Cav3 (Caveolin-3) in Rattus norvegicus [P51638]

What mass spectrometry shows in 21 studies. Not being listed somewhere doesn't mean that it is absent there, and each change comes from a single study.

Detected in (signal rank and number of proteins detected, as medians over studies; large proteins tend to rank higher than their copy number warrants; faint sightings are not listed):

- atrial cardiomyocytes: no. 640 of 4400 (1 study)
- left ventricle: no. 950 of 5400 (1 study)
- right ventricle: no. 990 of 3200 (2 studies, 460 to 1500)
- heart: no. 1200 of 4000 (11 studies, middle half 860 to 1600)
- left atrium: no. 1500 of 5600 (1 study)
- heart left ventricle: no. 1300 of 3300 (4 studies, 430 to 2000)
- right atrium: no. 1800 of 5700 (1 study)
- skeletal muscle: no. 1900 of 3400 (1 study)
- cardiomyocyte-neuron co-culture: no. 1700 of 2500 (1 study)

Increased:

- membrane-enriched fraction of rat L6 myoblast cell line differentiated into myotubes; 1 day of differentiation vs undifferentiated myoblasts: 1.6x (n=3)
- membrane-enriched fraction of rat L6 myoblast cell line differentiated into myotubes; 3 days of differentiation vs undifferentiated myoblasts: 2x (n=3)
- membrane-enriched fraction of rat L6 myoblast cell line differentiated into myotubes; 7-day myotubes vs undifferentiated myoblasts: 2.6x (n=3)

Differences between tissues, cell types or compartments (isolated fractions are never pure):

- Rattus norvegicus; leg muscle vs kidney: quantified only in leg muscle (n=4)